**Glu-Glu**

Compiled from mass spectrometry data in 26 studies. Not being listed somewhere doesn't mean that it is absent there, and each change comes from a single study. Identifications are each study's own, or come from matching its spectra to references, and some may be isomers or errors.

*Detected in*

- liver (Mus musculus): 2 studies
- gastrocnemius muscle (Mus musculus): 2 studies
- liver (Rattus norvegicus): 2 studies
- larva (Danio rerio): 1 study
- fruit (Eriobotrya japonica): 1 study
- latex (Hevea brasiliensis): 1 study
- liver (Homo sapiens): 1 study
- HOG cells (Homo sapiens): 1 study
- neutrophils (Homo sapiens): 1 study
- A549 cells (Homo sapiens): 1 study
- IMR-90 cells (Homo sapiens): 1 study
- glioma stem cells (Homo sapiens): 1 study
- feces (Mus musculus): 1 study
- feces (Mus musculus with Bacteroides acidifaciens): 1 study
- feces (Mus musculus with Clostridia): 1 study
- feces (Mus musculus with Escherichia coli): 1 study
- small intestine contents (Mus musculus): 1 study
- cecum (Mus musculus): 1 study
- cecum (Mus musculus with microbial community): 1 study
- blood plasma (Mus musculus): 1 study
- 3T3-L1 cells (Mus musculus): 1 study
- infected red blood cells (Plasmodium falciparum with Homo sapiens): 1 study
- cultured cells (Porphyromonas gingivalis): 1 study
- right atrium (Rattus norvegicus): 1 study
- adult female worms (Schistosoma mansoni): 1 study
- cultured cells (Trypanosoma brucei brucei): 1 study
- small intestine contents (microbial community with Mus musculus): 1 study

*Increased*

- doxycycline (endogenous NRF2 knockdown, full-length NRF2 rescue) vs no doxycycline [human A549 lung cancer cells with doxycycline-inducible NRF2 shRNA and shRNA-resistant full-length NRF2]: 2× (n=4)
- streptomycin treatment vs untreated [cecal contents of adult C57BL/6 mice]: 1.6× (n=4)
- 14SM colonization vs germ-free, both on fiber-free diet [cecal contents of BALB/c mice colonized with a 14-member synthetic human gut microbiota vs cecal contents of germ-free BALB/c mice]: 13× (n=4)
- Escherichia coli colonization vs germ-free [feces of germ-free C57BL/6 mice]: 4.7× (n=3)
- ndufs2-/- vs wild type [whole 7-day-old zebrafish larvae]: 1.5× (n=3)
- severe vs mild COVID-19 [neutrophils isolated from human blood]: 1.6× (n=26)

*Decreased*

- MDI differentiation day 2 vs undifferentiated [mouse 3T3-L1 cells]: 2.4× (n=3)
- MDI differentiation day 8 vs undifferentiated [mouse 3T3-L1 cells]: quantified only in Day 0 (n=3)
- fiber-rich vs fiber-free diet, both colonized with 14SM [cecal contents of BALB/c mice colonized with a 14-member synthetic human gut microbiota]: 19× (n=4)
- BAY 2402234 vs DMSO, in empty-vector cells [human HOG oligodendroglioma cells expressing empty vector]: 1.9× (n=8)
- BAY 2402234 vs DMSO, in IDH1 R132H cells [human HOG oligodendroglioma cells expressing IDH1 R132H]: 1.7× (n=8)
- indolmycin vs untreated, 88 h after drug administration (second cycle, 44 hpi) [P. falciparum 3D7-infected human erythrocyte cultures]: 1.9× (n=3)
- streptomycin treatment vs untreated [lower small intestine contents of adult C57BL/6 mice]: 3× (n=4)